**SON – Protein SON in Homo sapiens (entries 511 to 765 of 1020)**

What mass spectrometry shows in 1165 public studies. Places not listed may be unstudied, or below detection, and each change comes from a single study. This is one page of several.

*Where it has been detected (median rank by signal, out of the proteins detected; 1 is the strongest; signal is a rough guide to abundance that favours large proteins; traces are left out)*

* patient-derived tumoroids | #2100 of 6600 (1 study)
* cervical squamous cell carcinoma cells | #2100 of 6300 (1 study)
* urinary bladder | #1800 of 4600 (1 study)
* HPAF-II cells | #1400 of 2700 (3 studies, 590 to 1400)
* mobilized peripheral blood CD34+ cells | #2400 of 8300 (1 study)
* Caki-1 cells | #1400 of 2800 (2 studies, 1200 to 1500)
* hESC-derived organoids | #2200 of 7200 (1 study)
* iPSC-derived macrophages | #1900 of 5300 (3 studies, 1800 to 2400)
* ACHN cells | #1600 of 3400 (1 study)
* CHLA-266 cells | #1400 of 2700 (1 study)
* WPMY-1 cells | #1500 of 3100 (1 study)
* HGEK-16 gingival keratinocytes (Homo sapiens with Aggregatibacter actinomycetemcomitans) | #1500 of 3300 (1 study)
* choroid plexus organoids | #2100 of 6300 (1 study)
* mesangial cells | #2200 of 6800 (1 study)
* NCI-H1650 cells | #1500 of 3300 (1 study)
* diffuse intrinsic pontine glioma cells | #1400 of 2600 (1 study)
* NIH:OVCAR-3 cells | #1900 of 4900 (1 study)
* AsPC-1 cells | #1700 of 4000 (3 studies, 1400 to 1700)
* pancreatic duct-like organoids | #1900 of 5200 (2 studies, 1000 to 2800)
* HGEK-16 gingival keratinocytes (Homo sapiens with Aggregatibacter aphrophilus) | #1600 of 3300 (1 study)
* adrenal gland | #2200 of 6900 (2 studies, 1400 to 3100)
* differentiated neural progenitor cells | #2100 of 5900 (1 study)
* LNCaP-abl cells | #1200 of 1900 (1 study)
* epithelium overlying fibroblastic foci | #1400 of 2500 (1 study)
* leukemic stem/progenitor cells | #2400 of 7800 (1 study)
* high-grade glioma | #1600 of 3500 (2 studies, 1500 to 1700)
* Caki-2 cells | #1600 of 3300 (1 study)
* MNT-1 cells | #2100 of 5800 (2 studies, 1700 to 2400)
* H226 cells | #1500 of 3100 (1 study)
* liver spheroids | #2100 of 5900 (1 study)
* CD8+ T cells | #1400 of 2600 (3 studies, 1000 to 1800)
* lung tumor | #1900 of 4700 (5 studies, 1600 to 4400)
* keratinocytes | #1800 of 4200 (4 studies, 1200 to 2200)
* NCI-H23 cells | #2000 of 5400 (2 studies, 840 to 3200)
* Ishikawa cells | #2000 of 5400 (2 studies, 1300 to 2700)
* meibomian gland carcinoma cells | #1700 of 3800 (1 study)
* iPSC-derived microglia | #2300 of 6700 (2 studies, 1300 to 3200)
* skin | #2000 of 5000 (4 studies, 1300 to 2200)
* neuroepithelial stem cells | #1600 of 3200 (1 study)
* prefrontal cortex | #2600 of 8500 (1 study)
* thyroid | #1200 of 1900 (1 study)
* stratum corneum | #1700 of 3500 (1 study)
* bone marrow mesenchymal progenitor cells | #1700 of 3500 (1 study)
* thyroid gland | #1800 of 4100 (2 studies, 1200 to 2500)
* HPDE cells | #1400 of 2500 (1 study)
* BxPC-3 cells | #1600 of 3300 (3 studies, 1300 to 1700)
* low-density neutrophils | #1600 of 3200 (1 study)
* ventricular zone | #1400 of 2600 (1 study)
* dermal fibroblasts | #2200 of 5800 (7 studies, 1300 to 4300)
* WM-266-4 cells | #1400 of 2500 (1 study)
* IMR-32 cells | #1600 of 3200 (1 study)
* cortical plate | #1500 of 2600 (1 study)
* ABC-1 cells | #1700 of 3300 (1 study)
* head and neck squamous cell carcinoma tumor | #2800 of 9200 (1 study)
* HGEK-16 gingival keratinocytes (Homo sapiens with Aggregatibacter aphrophilus with Aggregatibacter actinomycetemcomitans) | #1700 of 3300 (1 study)
* Purkinje cells | #1700 of 3400 (1 study)
* IGROV1 cells | #2100 of 5200 (1 study)
* organotypic epidermis | #2400 of 6700 (1 study)
* pancreatic islets | #2000 of 4700 (3 studies, 1100 to 2400)
* telencephalic organoids | #2300 of 5900 (1 study)
* frontal lobe | #1600 of 3000 (1 study)
* KGN cells | #1900 of 4100 (3 studies, 1300 to 2000)
* NCI-H2030 cells | #2200 of 5600 (2 studies, 1300 to 3100)
* placental villi (Homo sapiens with Zika virus) | #1700 of 3200 (1 study)
* bone marrow mesenchymal stromal cells | #2100 of 4800 (2 studies, 2000 to 2200)
* trophectoderm stem cells | #1600 of 3000 (1 study)
* nasal epithelium ALI culture | #2000 of 4300 (1 study)
* AC16 cells | #2400 of 6500 (2 studies, 1500 to 3400)
* dental pulp stem cells | #2000 of 4400 (1 study)
* circulating osteoprogenitor cells | #1600 of 2900 (1 study)
* articular chondrocytes | #2600 of 7200 (1 study)
* JHOC-5 cells | #2500 of 6900 (2 studies, 2400 to 2700)
* kidney | #1900 of 3900 (5 studies, 1400 to 1900)
* vertebra | #2400 of 5700 (1 study)
* podocytes | #1700 of 2900 (1 study)
* SGBS preadipocytes | #1600 of 2600 (1 study)
* cardiac organoids | #2300 of 5200 (2 studies, 1900 to 2600)
* skin fibroblasts | #2100 of 4300 (6 studies, 810 to 2700)
* HEK293T cells (Homo sapiens with Severe acute respiratory syndrome coronavirus 2) | #2300 of 5200 (1 study)
* pancreatic stellate cells | #2100 of 4200 (1 study)
* nasal epithelium ALI culture (Homo sapiens with Severe acute respiratory syndrome coronavirus 2) | #2100 of 4300 (1 study)
* CFPAC-1 cells | #1500 of 2200 (2 studies, 1400 to 1500)
* ACH-3P cells | #1600 of 2600 (1 study)
* SK-N-BE(2) cells | #2600 of 6600 (2 studies, 810 to 4400)
* ascending colon | #1500 of 2300 (1 study)
* SK-N-BE(2)-C cells | #2200 of 4700 (1 study)
* liver metastasis | #2700 of 7000 (1 study)
* pancreatic tumor epithelium | #1800 of 3200 (1 study)
* 2102Ep cells | #1800 of 3200 (1 study)
* stem cell-derived cardiomyocyte aggregates | #2000 of 4000 (1 study)
* colon | #2200 of 4400 (5 studies, 1500 to 2900)
* H1944 cells | #1700 of 2700 (1 study)
* PL45 cells | #1600 of 2500 (1 study)
* liver | #2300 of 5100 (11 studies, middle half 1800 to 2900)
* blood neutrophils | #2200 of 4400 (4 studies, 1400 to 3200)
* skull | #2100 of 4200 (2 studies, 1900 to 2400)
* BT40 cells | #2200 of 4600 (1 study)
* intrahepatic cholangiocarcinoma cell lines | #1700 of 2700 (1 study)
* 3D bone model | #1900 of 3300 (1 study)
* melanoma tumor | #1700 of 2700 (1 study)
* LN-229 cells | #1800 of 2900 (1 study)
* endothelial cells | #2200 of 4300 (1 study)
* CaOV3 cells | #2400 of 5000 (1 study)
* Huh7 xenograft tumor (Homo sapiens with Mus musculus) | #2200 of 4400 (1 study)
* C3A cells | #2000 of 3400 (1 study)
* KURAMOCHI cells | #2400 of 5100 (1 study)
* colorectal adenoma | #2400 of 5200 (2 studies, 1800 to 3100)
* placental villi | #1900 of 3200 (1 study)
* hepatocytes | #2300 of 4600 (4 studies, 1600 to 3000)
* ileum | #2000 of 3500 (1 study)
* jejunal enterocytes | #2700 of 6200 (1 study)
* skeletal muscle fibers | #1900 of 3200 (1 study)
* bronchial epithelial cells (Homo sapiens with Severe acute respiratory syndrome-related coronavirus) | #2500 of 5400 (1 study)
* H1792 cells | #1900 of 2900 (1 study)
* mature monocyte-derived dendritic cells (Homo sapiens with human herpesvirus 1) | #2100 of 3800 (1 study)
* glioblastoma tumor | #2000 of 3100 (1 study)
* vertebra bone marrow | #2600 of 5400 (1 study)
* HepAD38 cells | #2300 of 4400 (1 study)
* endometrium | #2200 of 4000 (1 study)
* rectal cancer | #2200 of 4000 (1 study)
* soleus muscle | #2700 of 5800 (1 study)
* cultured adipocytes | #2700 of 6000 (1 study)
* skin mast cells | #1900 of 2900 (1 study)
* differentiated neurons | #2000 of 3200 (1 study)
* mammary epithelial and breast cancer cell lines | #2300 of 4300 (1 study)
* bronchial epithelial cells (Homo sapiens with Severe acute respiratory syndrome coronavirus 2) | #2600 of 5400 (1 study)
* Hs 766T cells | #1900 of 2700 (1 study)
* macrophages | #2200 of 3600 (2 studies)
* skin organoid epidermis | #3000 of 7100 (1 study)
* paraganglioma | #2100 of 3500 (1 study)
* SK-HEP-1 cells | #2200 of 3600 (1 study)
* pelvis | #2700 of 5400 (1 study)
* ES-2 cells | #2500 of 4800 (1 study)
* brain | #2800 of 5700 (2 studies, 2500 to 3100)
* myoblasts (Homo sapiens with Zika virus) | #2100 of 3300 (1 study)
* pelvis bone marrow | #2700 of 5500 (1 study)
* JSQ-3 cells | #2100 of 3300 (1 study)
* glioblastoma primary cells | #2100 of 3200 (1 study)
* heart left ventricle | #3100 of 6800 (2 studies, 2500 to 3600)
* colon mucosa | #2400 of 4200 (3 studies, 2000 to 2800)
* adipose tissue mast cells | #2000 of 3000 (1 study)
* hepatic stellate cells | #3000 of 6400 (1 study)
* hepatocyte spheroids | #2100 of 3200 (1 study)
* iPSC-derived midbrain dopaminergic neurons | #3100 of 6800 (2 studies, 2800 to 3500)
* coronary artery smooth muscle cells | #2300 of 3600 (2 studies, 2100 to 2500)
* exocrine pancreas parenchyma | #2900 of 5900 (1 study)
* myoblasts | #2200 of 3400 (1 study)
* lung microvascular endothelial cells | #2600 of 4600 (1 study)
* OVSAHO cells | #2700 of 5000 (1 study)
* neutrophils | #2200 of 3200 (1 study)
* temporal artery | #2500 of 4200 (1 study)
* cardiac microtissue | #2200 of 3300 (1 study)
* A431 cells | #3500 of 8000 (2 studies, 2000 to 5000)
* monocyte-derived mature dendritic cells | #2400 of 3900 (1 study)
* jejunal enteroids | #3200 of 6700 (1 study)
* interventricular septum | #2900 of 5400 (1 study)
* primary hepatocytes | #2900 of 5400 (2 studies, 2800 to 3000)
* mature monocyte-derived dendritic cells | #2400 of 3800 (1 study)
* SCC13 cells | #2600 of 4400 (1 study)
* skull bone marrow | #2600 of 4300 (1 study)
* anterior lens capsule | #3000 of 5500 (1 study)
* jejunal mucosa | #3200 of 6400 (1 study)
* dentate gyrus | #2800 of 4900 (1 study)
* teratoma | #2400 of 3400 (1 study)
* pheochromocytoma cells | #2500 of 3600 (1 study)
* gingival fibroblasts (Homo sapiens with Human alphaherpesvirus 1) | #3000 of 5200 (1 study)
* metastatic pancreatic ductal adenocarcinoma tumor | #3400 of 7000 (1 study)
* intracellular in epithelial cells (Pseudomonas aeruginosa with Homo sapiens) | #2700 of 4200 (1 study)
* NALM-6 cells | #3800 of 8100 (1 study)
* monocyte-derived mature dendritic cells (Homo sapiens with Human alphaherpesvirus 1) | #2700 of 3900 (1 study)
* monocyte-derived mature dendritic cells (Homo sapiens with Human alphaherpesvirus 2) | #2600 of 3800 (1 study)
* nasal mucosa | #2700 of 4000 (1 study)
* blastocyst | #3200 of 5800 (1 study)
* LX-2 cells | #3700 of 7300 (2 studies, 2800 to 4600)
* microglia | #3800 of 7200 (1 study)
* pancreatic stroma | #3300 of 5300 (1 study)
* heart | #3000 of 4400 (1 study)
* hippocampal graft (Homo sapiens with Mus musculus) | #4100 of 7600 (1 study)
* bronchoalveolar lavage fluid | #3200 of 4600 (1 study)
* IMR-90 cells | #4200 of 7500 (1 study)
* left ventricle | #3800 of 6200 (3 studies, 1700 to 4300)
* myocardium | #3800 of 6000 (1 study)
* white matter | #4500 of 6900 (1 study)

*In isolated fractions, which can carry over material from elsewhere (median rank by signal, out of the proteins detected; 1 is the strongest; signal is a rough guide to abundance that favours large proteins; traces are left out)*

* Huh7 cells, nucleus | #33 of 4200 (1 study)
* RPE1 cells, chromatin | #55 of 4600 (1 study)
* HEK293T cells, polyG inclusions | #32 of 520 (1 study)
* HEK293 cells, chromatin | #130 of 4500 (1 study)
* H1299 cells, nuclear inclusions | #140 of 3300 (1 study)
* fibroblasts, nucleus | #220 of 6600 (1 study)
* HEK293T cells, microsomes | #230 of 6400 (1 study)
* T47D cells, mitochondria | #130 of 2100 (1 study)
* fibroblasts, nucleus (Homo sapiens with Murine respirovirus) | #240 of 6600 (1 study)
* HL-60 cells, nucleus | #120 of 1300 (1 study)
* foreskin fibroblasts, nucleus | #220 of 4500 (1 study)
* HEK293 cells, Sarkosyl-soluble fraction | #200 of 3300 (1 study)
* HEK293F cells, nucleus | #260 of 5100 (1 study)
* KBM-7 cells, chromatin | #210 of 3200 (1 study)
* U2OS cells, chromatin | #290 of 3600 (2 studies, 240 to 340)
* HEK293 cells, polysome fractions 11-20 | #240 of 2300 (1 study)
* HEK293 cells, nucleoplasm | #320 of 3400 (1 study)
* kidney organoids, extracellular matrix | #360 of 3500 (1 study)
* RPE1 cells, DNA-protein cross-links | #290 of 2200 (1 study)
* U2OS cells, nucleus | #320 of 2300 (2 studies, 310 to 340)
* coronary artery endothelial cells, nucleus | #250 of 1200 (1 study)
* ARH-77 cells, cell surface | #380 of 2500 (1 study)
* KU812 cells, RNA-binding proteome | #290 of 1400 (1 study)
* SU-DHL-5 cells, chromatin | #510 of 3400 (1 study)
* MDA-MB-231 cells, mitochondria | #410 of 2100 (1 study)
* L363 cells, cell surface | #500 of 3000 (1 study)
* RS4;11 cells, cell surface | #490 of 2600 (1 study)
* engineered vascular tissue, ECM-enriched extract (guanidine) | #860 of 7800 (1 study)
* EBV B lymphoblastoid cells, cell surface | #540 of 2700 (1 study)
* MCF-12F cells, mitochondria | #500 of 2100 (1 study)
* SUP-B15 cells, cell surface | #550 of 2300 (1 study)
* HAP1 cells, nucleus | #560 of 2400 (1 study)
* RPMI 8226 cells, cell surface | #610 of 2900 (2 studies, 610 to 620)
* REH cells, cell surface | #540 of 2300 (1 study)
* SK-BR-3 cells, membranes | #570 of 2500 (1 study)
* AMO-1 cells, cell surface | #600 of 2600 (1 study)
* PNT2 cells, membranes | #650 of 3000 (1 study)
* HEK293 cells, exported nanoparticle-condensate complexes | #610 of 2500 (1 study)
* KOPN-8 cells, cell surface | #570 of 2100 (1 study)
* BV-173 cells, cell surface | #650 of 2500 (1 study)
* SEM cells, cell surface | #640 of 2400 (1 study)
* HEK293 cells, polysome fractions 9-10 | #710 of 2900 (1 study)
* naive pluripotent stem cells, chromatin | #1000 of 5600 (1 study)
* BEL-1 cells, cell surface | #660 of 2300 (1 study)
* BLaER1 cells, chromatin | #950 of 4800 (1 study)
* TOM-1 cells, cell surface | #660 of 2300 (1 study)
* HCT116 cells, nucleus | #860 of 3500 (3 studies, 170 to 890)
* MDA-MB-231 cells, nucleus | #1100 of 4600 (1 study)
* cerebral cortex, microvessels | #1200 of 6100 (1 study)
* rhabdomyosarcoma cells, membranes | #1100 of 4500 (1 study)
* K562 cells, NP-40-soluble fraction | #1300 of 5400 (1 study)
* angular gyrus, sarkosyl-insoluble fraction | #1600 of 7500 (1 study)
* LAPC-4 cells, extracellular vesicles | #1400 of 5600 (1 study)
* kidney organoids, cellular fraction | #1200 of 4100 (1 study)
* IMR-90 cells, insoluble fraction | #1600 of 7300 (1 study)
* fibroblasts, organelles | #1600 of 6700 (1 study)
* iPSC-derived cardiac fibroblast matrix, decellularized extracellular matrix | #1600 of 5700 (1 study)
* LS1034 cells, culture medium | #1600 of 5700 (1 study)
* glioblastoma cells, mitochondria-associated membranes | #1900 of 7500 (1 study)
* Huh7 cells, cytoplasm | #1700 of 5700 (1 study)

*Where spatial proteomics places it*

* nucleus | U2OS cells, NCI-H1568 cells, NCI-H1975 cells, NCI-H2009 cells, MRC-5 cells, HEK293 cells, CFBE41o- cells
* nucleus, including nucleolus | HCC827 cells, MCF7 cells, NCI-H322 cells, U251 cells

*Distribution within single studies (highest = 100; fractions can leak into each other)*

* HCC2157 cells 100, HCC1599 cells 73, BT-549 cells 65, MDA-MB-453 cells 64, down to MDA-MB-231 cells 51
* HEL92.1.7 cells 100, SET-2 cells 95, UT-7 cells 87, SIG-M5 cells 70, down to HL-60 cells 41
* SK-BR-3 cells membranes 100, PNT2 cells membranes 84, Caco-2 cells membranes 29
* induced pluripotent stem cells 100, iPSC-derived endothelial cells 30, HUVEC 26
* SW1990 cells 100, MIA PaCa-2 cells 90, Panc 10.05 cells 47, HPAC cells 41, down to PANC-1 cells 33
* gastric tumor tissue 100, gastric tumor stroma 51, gastric tumor tissue immune cells 31
* fractions of neural stem cells: nucleus 100, whole 36, cytosol 23
* fractions of HEK293T cells: microsomes 100, REEP5-positive ER membrane vesicles 34, whole 32

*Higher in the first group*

* human A375 melanoma cells | CR-1-31-B (10 nM, 36 h) vs DMSO | 1.6x (n=4)
* primary human brain astrocytes cultured from healthy cortical tissue | HIV-1 and SARS-CoV-2 co-infection vs mock | 1.3x (n=3)